Title: Bifunctional UDP-N-acetylglucosamine 2-epimerase/N-acetylmannosamine kinase (GNE) in Homo sapiens (entries 1 to 287 of 574)

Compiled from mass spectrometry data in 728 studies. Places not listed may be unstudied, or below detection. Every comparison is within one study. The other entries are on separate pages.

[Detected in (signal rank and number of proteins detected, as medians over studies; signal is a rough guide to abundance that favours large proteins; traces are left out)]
* AsPC-1 cells | rank 350 of 4000 (3 studies, 170 to 450)
* CaOV3 cells | rank 530 of 5000 (1 study)
* HCCLM3 cells | rank 630 of 5800 (1 study)
* MDA-MB-468 cells | rank 690 of 5600 (5 studies, 450 to 1500)
* GSC456 glioblastoma stem cells | rank 840 of 7000 (1 study)
* lung microvascular endothelial cells | rank 740 of 4600 (1 study)
* HPAC cells | rank 730 of 4300 (2 studies, 410 to 1100)
* giant cell tumor of bone cells | rank 980 of 7000 (1 study)
* soleus muscle | rank 890 of 5800 (1 study)
* A375 cells | rank 950 of 6000 (13 studies, middle half 730 to 1300)
* LM2 cells | rank 1100 of 7400 (1 study)
* OE33 cells | rank 870 of 4600 (2 studies, 630 to 1100)
* NCI-H929 cells | rank 1200 of 8500 (1 study)
* SKOV3-IP1 cells | rank 1100 of 6300 (1 study)
* MDA-MB-231-LM2 cells | rank 1000 of 5600 (1 study)
* Panc-1 cells | rank 1100 of 5600 (8 studies, middle half 930 to 1300)
* MIA PaCa-2 cells | rank 1100 of 5600 (10 studies, middle half 990 to 1500)
* RERF-LC-KJ cells | rank 880 of 3300 (1 study)
* A2780 cells | rank 1300 of 7300 (3 studies, 1200 to 2900)
* 1321N1 cells | rank 1600 of 11000 (1 study)
* SK-MEL-28 cells | rank 1600 of 11000 (1 study)
* cancer cell lines | rank 1300 of 6900 (2 studies, 840 to 1800)
* transplanted colon organoids | rank 1100 of 4700 (1 study)
* placenta barrier model | rank 1400 of 7000 (1 study)
* liver spheroids | rank 1300 of 5900 (1 study)
* osteosarcoma cells | rank 1400 of 7100 (1 study)
* A549 cells (Homo sapiens with Simian adenovirus Y25 with Severe acute respiratory syndrome coronavirus 2) | rank 1300 of 6400 (1 study)
* medulloblastoma tumor | rank 1500 of 8300 (1 study)
* CHME3 cells | rank 1000 of 3800 (1 study)
* OVCAR-8 cells | rank 1400 of 6300 (2 studies, 1100 to 1600)
* Patu-T cells | rank 910 of 2800 (1 study)
* A549-hACE2 cells (Homo sapiens with Severe acute respiratory syndrome coronavirus 2) | rank 1400 of 6700 (1 study)
* NCI-H660 cells | rank 1700 of 9500 (1 study)
* ovarian clear cell carcinoma cells | rank 1400 of 6100 (1 study)
* T24 cells | rank 1400 of 5700 (3 studies, 1000 to 2400)
* nasal secretions | rank 680 of 1400 (1 study)
* cultured cancer cells | rank 1700 of 8300 (1 study)
* SW1990 cells | rank 1500 of 7000 (1 study)
* primary hepatocytes | rank 1300 of 4900 (3 studies, 1200 to 1400)
* bone marrow mesenchymal stem cells | rank 1500 of 7100 (1 study)
* colon goblet cells | rank 1500 of 6800 (1 study)
* HPAF-II cells | rank 960 of 2700 (3 studies, 950 to 980)
* A549-hACE2 cells | rank 1500 of 6700 (1 study)
* BT-549 cells | rank 1400 of 5900 (4 studies, 1100 to 2000)
* Ewing sarcoma cells | rank 1600 of 7300 (1 study)
* glioma stem cells | rank 1600 of 7000 (3 studies, 1300 to 2400)
* GP2d cells | rank 1500 of 6200 (1 study)
* SUIT-2 cells | rank 960 of 2500 (1 study)
* pancreatic cancer cells | rank 1600 of 7000 (2 studies, 1000 to 2300)
* GAMG cells | rank 1600 of 7000 (2 studies, 1200 to 2100)
* osteoblasts | rank 1700 of 7100 (1 study)
* liver | rank 1400 of 4800 (18 studies, middle half 1300 to 1600)
* LPS141 cells | rank 1700 of 6600 (1 study)
* MRC-5 cells (Homo sapiens with Simian adenovirus Y25 with Severe acute respiratory syndrome coronavirus 2) | rank 1600 of 5900 (1 study)
* SaOS-2 cells | rank 1800 of 7000 (1 study)
* D283 Med cells | rank 2100 of 9600 (1 study)
* pancreatic stellate cells | rank 1400 of 4200 (1 study)
* colon | rank 1400 of 4400 (5 studies, 1300 to 3200)
* iPSC-derived neuronal cells | rank 1900 of 7600 (1 study)
* A549 cells (Homo sapiens with Influenza A virus) | rank 1800 of 7100 (4 studies, 1600 to 4000)
* 2-cell embryo | rank 1700 of 6100 (1 study)
* tumor pericytes | rank 1600 of 5600 (1 study)
* 1BR3-hTERT cells | rank 1800 of 7400 (1 study)
* colon organoids | rank 1600 of 5400 (2 studies, 1200 to 2000)
* medulloblastoma | rank 1900 of 7700 (2 studies, 1500 to 2300)
* HPNE cells | rank 1500 of 4900 (1 study)
* hepatocytes | rank 1300 of 3500 (7 studies, 920 to 1700)
* TIG-3 cells | rank 1800 of 6700 (1 study)
* mature monocyte-derived dendritic cells | rank 1400 of 3800 (1 study)
* H1299 cells | rank 1900 of 7300 (3 studies, 1600 to 2200)
* A375R cells | rank 1700 of 5600 (1 study)
* SK-OV-3 cells | rank 1500 of 4400 (4 studies, 1300 to 1800)
* Jurkat cells | rank 1800 of 6200 (17 studies, middle half 1500 to 2000)
* kidney tubular epithelial cells | rank 2200 of 9200 (1 study)
* SK-MEL-2 cells | rank 1900 of 6600 (1 study)
* colorectal cancer organoids | rank 1800 of 6200 (3 studies, 1300 to 2100)
* U-87 MG cells | rank 2000 of 7400 (3 studies, 1600 to 2900)
* Capan-2 cells | rank 1100 of 2400 (3 studies, 810 to 1200)
* A-498 cells | rank 1700 of 5300 (2 studies, 1600 to 1800)
* PSN1 cells | rank 2200 of 8900 (1 study)
* RT-112 cells | rank 1200 of 2600 (2 studies, 1100 to 1300)
* KM12SM cells | rank 2000 of 6700 (1 study)
* iPSC-derived astrocytes (Homo sapiens with JC polyomavirus) | rank 2100 of 7600 (1 study)
* LS180 cells | rank 2500 of 11000 (1 study)
* neuroepithelial stem cells | rank 1400 of 3200 (1 study)
* SNU-387 cells | rank 1900 of 6300 (2 studies, 1500 to 2300)
* mature monocyte-derived dendritic cells (Homo sapiens with human herpesvirus 1) | rank 1500 of 3800 (1 study)
* monocyte-derived mature dendritic cells | rank 1500 of 3900 (1 study)
* COR-L24 cells | rank 2200 of 8500 (1 study)
* ES-2 cells | rank 1700 of 4800 (1 study)
* MelJuSo cells | rank 1700 of 5000 (2 studies, 1300 to 2100)
* NB1 cells | rank 2200 of 8300 (2 studies, 2100 to 2400)
* HT-29 cells | rank 2300 of 8300 (4 studies, 1900 to 3500)
* Huh7 cells (Homo sapiens with SARS coronavirus) | rank 2000 of 6500 (1 study)
* OV81.2 cells | rank 2100 of 7200 (1 study)
* A549 cells | rank 2000 of 6300 (26 studies, middle half 1500 to 2300)
* HCT-15 cells | rank 1800 of 5400 (1 study)
* monocyte-derived mature dendritic cells (Homo sapiens with Human alphaherpesvirus 1) | rank 1600 of 3900 (1 study)
* MDA-MB-231 cells | rank 1800 of 4900 (27 studies, middle half 1200 to 2100)
* pancreatic cancer cell lines | rank 1500 of 3500 (1 study)
* MAST109 cells | rank 2400 of 8700 (1 study)
* induced neurons | rank 2200 of 7600 (3 studies, 1000 to 2900)
* NALM-6 cells | rank 2300 of 8100 (1 study)
* trophectoderm-like cells | rank 2400 of 8600 (1 study)
* pancreatic islets | rank 2000 of 5800 (2 studies, 1900 to 2000)
* foreskin fibroblasts | rank 2200 of 7200 (1 study)
* T-ALL cells | rank 1800 of 4800 (2 studies, 1200 to 2400)
* WM239A cells | rank 2200 of 7200 (1 study)
* SNU-423 cells | rank 2100 of 6600 (1 study)
* MRC-5 cells | rank 1800 of 4700 (2 studies, 1700 to 1900)
* A549-ACE2 cells (Homo sapiens with Severe acute respiratory syndrome coronavirus 2) | rank 2000 of 5700 (3 studies, 1600 to 2400)
* colon mucosa | rank 1700 of 4200 (3 studies, 1100 to 1800)
* tear fluid | rank 1500 of 3100 (3 studies, 1100 to 1600)
* OCI-Ly1 cells | rank 2400 of 7900 (1 study)
* SU.86.86 cells | rank 2400 of 7900 (1 study)
* Huh1 cells | rank 2100 of 5900 (2 studies, 2000 to 2100)
* RCC4 cells | rank 2100 of 6300 (1 study)
* trophoblast stem cells | rank 1900 of 5200 (2 studies, 1600 to 2300)
* SiHa cells (Homo sapiens with Human papillomavirus type 16) | rank 1700 of 3900 (1 study)
* lentoid bodies | rank 2500 of 8700 (1 study)
* mesangial cells | rank 2300 of 6800 (1 study)
* THP-1 cells (Homo sapiens with Semliki Forest virus) | rank 1900 of 4900 (1 study)
* MOLT-4 cells | rank 2100 of 5600 (2 studies, 2000 to 2100)
* SK-N-BE(2) cells | rank 2200 of 6600 (2 studies, 2100 to 2400)
* HFFF2 cells (Homo sapiens with Human betaherpesvirus 5) | rank 2300 of 6800 (1 study)
* subcutaneous adipose tissue | rank 1800 of 3900 (1 study)
* DLD-1 cells | rank 1900 of 4600 (7 studies, 1400 to 2200)
* A549-ACE2 cells | rank 2100 of 5700 (3 studies, 1700 to 2300)
* pancreatic neuroendocrine neoplasm | rank 2300 of 7000 (1 study)
* NCI-H838 cells | rank 1600 of 3100 (1 study)
* KM12 cells | rank 2100 of 5500 (2 studies, 1400 to 2800)
* JeKo-1 cells | rank 2100 of 5500 (1 study)
* mammary epithelial and breast cancer cell lines | rank 1900 of 4300 (1 study)
* glioblastoma cells | rank 2400 of 7200 (3 studies, 2200 to 2600)
* U2OS cells | rank 2300 of 6600 (13 studies, middle half 2000 to 2700)
* LS1034 cells | rank 2500 of 7900 (1 study)
* KM12L4a cells | rank 2200 of 5600 (1 study)
* cholangiocytes | rank 2500 of 7500 (1 study)
* SK-N-BE(2) cells (Homo sapiens with Human alphaherpesvirus 3) | rank 2200 of 5600 (1 study)
* UM-UC-3 cells | rank 1900 of 4100 (2 studies, 1700 to 2100)
* PANC-1 and stellate cell co-culture | rank 1400 of 2200 (1 study)
* bladder cancer cell lines | rank 2000 of 4900 (1 study)
* LM3 cells | rank 2100 of 5300 (1 study)
* prostate cancer organoids | rank 2500 of 7100 (1 study)
* AML cells | rank 2400 of 6600 (1 study)
* CD8+ CAR-T cells | rank 2300 of 6400 (1 study)
* OECM-1 cells | rank 2400 of 6700 (1 study)
* IGROV1 cells | rank 2100 of 5200 (1 study)
* jejunal enteroids | rank 2400 of 6700 (1 study)
* NCI-H23 cells | rank 2200 of 5400 (2 studies, 1400 to 3000)
* bone marrow stromal stem cells | rank 1800 of 3700 (1 study)
* AC16 cells | rank 2400 of 6500 (2 studies, 2200 to 2600)
* WM-266-4 cells | rank 1500 of 2500 (1 study)
* sperm | rank 2100 of 5000 (5 studies, 870 to 2500)
* JJN-3 cells | rank 2800 of 8400 (1 study)
* A549-ACE2 cells (Homo sapiens with Severe acute respiratory syndrome-related coronavirus) | rank 2300 of 5700 (1 study)
* germinal vesicle oocytes | rank 2300 of 6000 (1 study)
* dermal microvascular endothelial cells | rank 2500 of 6700 (2 studies, 2000 to 2900)
* PC-3 cells | rank 2600 of 7200 (6 studies, 1900 to 4200)
* bone marrow plasma cells | rank 2100 of 4900 (2 studies, 1600 to 2600)
* midbrain organoids | rank 2400 of 6300 (1 study)
* mature monocyte-derived dendritic cells (Homo sapiens with human herpesvirus 2) | rank 1900 of 3800 (1 study)
* low-grade serous ovarian cancer cells | rank 1800 of 3400 (1 study)
* BxPC-3 cells | rank 1800 of 3400 (2 studies)
* articular chondrocytes | rank 2600 of 7200 (1 study)
* NIH:OVCAR-3 cells | rank 2100 of 4900 (1 study)
* HMy2.C1R cells | rank 2700 of 7700 (1 study)
* A549 cells (Homo sapiens with Severe acute respiratory syndrome coronavirus 2) | rank 1900 of 4100 (4 studies, 1200 to 2200)
* A549 cells (Homo sapiens with Influenza B virus) | rank 2200 of 5300 (1 study)
* Hep3B2.1-7 cells | rank 2500 of 6600 (1 study)
* SH-SY5Y cells | rank 2700 of 7500 (12 studies, middle half 2400 to 2800)
* H4 cells | rank 2200 of 5100 (1 study)
* DKFZ-BT40 cells | rank 2300 of 5600 (1 study)
* hTERT RPE-1 cells | rank 2600 of 7100 (3 studies, 1000 to 2900)
* iPSC-derived myoblasts | rank 2400 of 5700 (1 study)
* A673 cells | rank 2400 of 5900 (2 studies, 2300 to 2500)
* Mast97 cells | rank 2900 of 8700 (1 study)
* RKO cells | rank 2600 of 7100 (4 studies, 2100 to 3500)
* Huh7 cells | rank 2700 of 7400 (8 studies, middle half 2200 to 3000)
* 143B cells | rank 2100 of 4500 (1 study)
* HFF-1 cells | rank 2700 of 7200 (2 studies, 2300 to 3000)
* enteroids | rank 2500 of 6300 (1 study)
* BJ-5ta cells | rank 2500 of 6400 (1 study)
* SU-DIPGXIII cells | rank 1600 of 2600 (1 study)
* MOLM-13 cells | rank 2800 of 7600 (2 studies, 2700 to 2900)
* embryoid bodies | rank 2700 of 7200 (1 study)
* U251 cells | rank 2600 of 6600 (2 studies, 2600 to 2700)
* HepG2 cells | rank 2600 of 6400 (18 studies, middle half 2100 to 3100)
* MV4-11 cells | rank 2700 of 7000 (4 studies, 2100 to 3200)
* HEK293 Flp-In cells | rank 3000 of 8400 (1 study)
* Caco-2 cells | rank 2700 of 7100 (2 studies, 1800 to 3600)
* RS4;11 cells | rank 2500 of 5800 (1 study)
* colorectal adenoma | rank 2300 of 5200 (2 studies, 2200 to 2500)
* HEK293T cells | rank 2400 of 5600 (34 studies, middle half 2000 to 2900)
* hepatocyte spheroids | rank 1900 of 3200 (3 studies, 1400 to 2000)
* Flp-In T-REx 293 cells | rank 3000 of 8300 (1 study)
* MM6 cells | rank 2500 of 5900 (1 study)
* Huh7 cells (Homo sapiens with MERS coronavirus) | rank 2700 of 6900 (1 study)
* neuroblastoma cells | rank 2000 of 3800 (1 study)
* colorectal tumor | rank 3000 of 8000 (2 studies, 2300 to 3600)
* K562 cells | rank 2700 of 6500 (18 studies, middle half 2300 to 3600)
* HAP1 cells | rank 2800 of 7100 (10 studies, middle half 2700 to 3200)
* K029A cells | rank 2700 of 6600 (1 study)
* intestinal epithelial cell monolayers | rank 2500 of 5500 (1 study)
* KM12C cells | rank 2800 of 6800 (1 study)
* embryonic stem cells | rank 3200 of 9300 (2 studies, 2600 to 3800)
* luminal progenitor cells | rank 2600 of 5800 (1 study)
* MNT-1 cells | rank 2600 of 5800 (2 studies, 2500 to 2600)
* BLM cells | rank 3000 of 7700 (1 study)
* Hs 578T cells | rank 2500 of 5600 (2 studies, 1800 to 3200)
* granulosa cells | rank 2300 of 4600 (3 studies, 1900 to 2400)
* rectal cancer | rank 2100 of 4000 (1 study)
* aortic smooth muscle cells | rank 2500 of 5300 (1 study)
* HEK293T cells (Homo sapiens with Severe acute respiratory syndrome coronavirus 2) | rank 2500 of 5200 (1 study)
* ML-2 cells | rank 2600 of 5800 (1 study)
* HFFF2 cells | rank 2800 of 6700 (1 study)
* MM.1S cells | rank 2700 of 6400 (6 studies, 2400 to 4300)
* T cells | rank 2100 of 3700 (4 studies, 1300 to 2500)
* HEK293 cells | rank 2900 of 7100 (30 studies, middle half 2200 to 3700)
* melanoma | rank 2900 of 7400 (2 studies, 2000 to 3900)
* metastatic pancreatic ductal adenocarcinoma tumor | rank 2900 of 7000 (1 study)
* Huh7 cells (Homo sapiens with Severe acute respiratory syndrome coronavirus 2) | rank 3000 of 7600 (1 study)
* Mono-Mac-6 cells | rank 2700 of 6000 (1 study)
* SUM159PT cells | rank 2700 of 6000 (4 studies, 1900 to 3600)
* NCI-H1975 cells | rank 2600 of 5500 (2 studies, 1600 to 3600)
* A549 cells (Homo sapiens with Human adenovirus C serotype 5) | rank 2600 of 5600 (1 study)
* choroid plexus organoids | rank 2800 of 6300 (1 study)
* cancer-associated fibroblasts | rank 2900 of 6700 (2 studies, 1700 to 4000)
* Merkel cell carcinoma xenograft tumor (Homo sapiens with Mus musculus) | rank 3600 of 11000 (1 study)
* SCC13 cells | rank 2300 of 4400 (1 study)
* head and neck squamous cell carcinoma tumor | rank 3400 of 9200 (1 study)
* NCH82 cells | rank 1800 of 2600 (1 study)
* 92-1 cells | rank 1900 of 2900 (1 study)
* fibroblasts | rank 2900 of 6800 (5 studies, 1800 to 4400)
* meibomian gland carcinoma cells | rank 2200 of 3800 (1 study)
* patient-derived glioblastoma cells | rank 2300 of 4100 (1 study)
* DKFZ-BT66 cells | rank 2700 of 5700 (1 study)
* dermal fibroblasts | rank 2800 of 6100 (4 studies, 2500 to 3700)
* pancreas | rank 2800 of 6200 (3 studies, 1800 to 3300)
* Ishikawa cells | rank 2600 of 5400 (2 studies, 2200 to 3100)
* SW48 cells | rank 2100 of 3400 (1 study)
* HUVEC-CS cells | rank 2800 of 5900 (1 study)
* renal proximal tubular epithelial cells (Homo sapiens with BK polyomavirus) | rank 3100 of 7500 (1 study)
* Calu-3 cells | rank 3100 of 7400 (2 studies, 2100 to 4100)
* bronchial epithelial cells (Homo sapiens with Severe acute respiratory syndrome coronavirus 2) | rank 2600 of 5400 (1 study)
* KCNR cells | rank 3400 of 8700 (1 study)
* fibroblasts (Homo sapiens with Human betaherpesvirus 5) | rank 3000 of 6900 (1 study)
* LX-2 cells | rank 3100 of 7300 (2 studies, 2800 to 3400)
* HCT116 cells | rank 3000 of 6700 (18 studies, middle half 2400 to 3400)
* MD55A3 cells | rank 3200 of 7700 (1 study)
* ARPE-19 cells | rank 3000 of 6600 (2 studies, 2700 to 3200)
* iPSC-derived dopaminergic neurons | rank 3400 of 8800 (1 study)
* Hs 766T cells | rank 1900 of 2700 (1 study)
* lymphoma cell lines | rank 3500 of 9100 (1 study)
* H460 cells | rank 3000 of 6500 (1 study)
* Kasumi-1 cells | rank 2400 of 4500 (1 study)
* renal proximal tubular epithelial cells | rank 3200 of 7500 (1 study)
* CD4+ CAR-T cells | rank 2600 of 5100 (1 study)
* mesenchymal stem cells | rank 3000 of 6900 (2 studies, 2900 to 3200)
* OCI-AML2 cells | rank 2700 of 5200 (2 studies, 2500 to 2800)
* bronchial epithelial cells (Homo sapiens with Severe acute respiratory syndrome-related coronavirus) | rank 2700 of 5400 (1 study)
* HFFF-TERT fibroblasts | rank 3100 of 6900 (2 studies, 2900 to 3300)
* keratinocytes | rank 2500 of 4600 (2 studies, 2000 to 3100)
* T47D cells | rank 2800 of 5600 (3 studies, 2300 to 2900)
* pancreatic duct-like organoids | rank 2700 of 5000 (2 studies, 1600 to 3800)
* coronary artery smooth muscle cells | rank 2400 of 4000 (1 study)
* intestinal organoid monolayers (Homo sapiens with microbial community) | rank 3000 of 6300 (1 study)
* RPE1 cells | rank 2700 of 5100 (2 studies, 2500 to 2900)
* U1 cells (Homo sapiens with Human immunodeficiency virus 1) | rank 3000 of 6400 (1 study)
* dental pulp stem cells | rank 2500 of 4400 (1 study)
* SK-BR-3 cells | rank 2800 of 5600 (1 study)
* blastocyst | rank 2900 of 5800 (1 study)
* iPSC-derived midbrain progenitor cells | rank 3100 of 6700 (1 study)
* T-REx-293 cells | rank 3200 of 7100 (2 studies)
* iPSC-derived neural cells | rank 3500 of 8300 (1 study)
* VL-17A cells | rank 3000 of 6100 (1 study)
* neural stem cells | rank 3500 of 8400 (2 studies, 3100 to 3900)
* HT-1080 cells | rank 2700 of 5000 (5 studies, 2300 to 3400)
* cartilage chondrocytes | rank 2100 of 3100 (1 study)
* DU145 cells | rank 3000 of 6200 (2 studies, 2800 to 3300)
* VCaP cells | rank 3300 of 7100 (1 study)
* HFFF-TERT fibroblasts (Homo sapiens with Vaccinia virus) | rank 3200 of 6900 (2 studies, 2900 to 3500)
* low-grade serous ovarian carcinoma cell lines | rank 2900 of 5500 (1 study)
* THP-1 cells | rank 3000 of 6100 (10 studies, middle half 2200 to 3200)
* monocyte-derived mature dendritic cells (Homo sapiens with Human alphaherpesvirus 2) | rank 2400 of 3900 (1 study)
* QBI-293 cells | rank 3200 of 7000 (1 study)
* EGI-1 cells | rank 3000 of 5800 (1 study)